# PADG_11413 – Ribosomal_L6 domain-containing protein in Paracoccidioides brasiliensis

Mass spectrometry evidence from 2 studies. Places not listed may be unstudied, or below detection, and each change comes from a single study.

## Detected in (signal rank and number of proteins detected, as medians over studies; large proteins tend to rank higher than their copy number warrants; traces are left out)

* yeast cells: no. 72 of 1200 (1 study)
* cultured cells: no. 180 of 1800 (1 study)

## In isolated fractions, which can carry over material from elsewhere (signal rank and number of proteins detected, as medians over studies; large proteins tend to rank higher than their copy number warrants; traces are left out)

* cultured cells, extracellular vesicles: no. 190 of 660 (1 study)